# JAL41 (Jacalin-related lectin 41) in Arabidopsis thaliana [Q9FGC5]

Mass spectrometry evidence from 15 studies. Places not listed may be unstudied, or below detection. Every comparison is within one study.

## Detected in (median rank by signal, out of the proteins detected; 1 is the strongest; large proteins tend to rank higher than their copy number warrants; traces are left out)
• root  #620 of 7100 (4 studies, 69 to 960)
• seedling  #1800 of 4500 (6 studies, 480 to 3100)
• whole plant  #2300 of 4300 (2 studies, 1400 to 3200)

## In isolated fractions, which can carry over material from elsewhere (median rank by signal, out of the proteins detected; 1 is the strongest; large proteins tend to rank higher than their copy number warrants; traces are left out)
• root, plasma membrane  #920 of 4800 (1 study)

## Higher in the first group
• jasmonic acid vs control medium — chromatin-enriched fraction of 5-day-old etiolated Arabidopsis thaliana Col-0 seedling shoots — quantified only in WT JA (n=2)
• low phosphate with jasmonic acid vs control medium — chromatin-enriched fraction of 5-day-old etiolated Arabidopsis thaliana Col-0 seedling shoots — quantified only in WT low Pi+JA (n=3)
• jasmonic acid vs control medium — chromatin-enriched fraction of 5-day-old etiolated Arabidopsis thaliana al6 mutant seedling shoots — quantified only in al6 JA (n=3)
• 150 mM NaCl for 2 days vs untreated, in Col-0 — seedlings of Arabidopsis thaliana Col-0 — quantified only in Col-0 salt (n=3)
• carbon starvation vs control with carbon, in atg5 knockout — Arabidopsis thaliana plants — 2.9x (n=4)
• carbon starvation vs control with carbon, in atg7 knockout — Arabidopsis thaliana plants — 2.6x (n=4)
• carbon starvation vs control with carbon, in atg8 nine-gene mutant — Arabidopsis thaliana plants — 2.1x (n=4)

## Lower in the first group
• 24 h white light vs 0 h (etiolated) — whole seedlings of Arabidopsis thaliana Col-0 grown 3 days in the dark — 1.9x (n=3)
• 96 h white light vs 0 h (etiolated) — whole seedlings of Arabidopsis thaliana Col-0 grown 3 days in the dark — 1.8x (n=3)
• carbon starvation vs control with carbon — Arabidopsis thaliana Col-0 plants — 7x (n=4)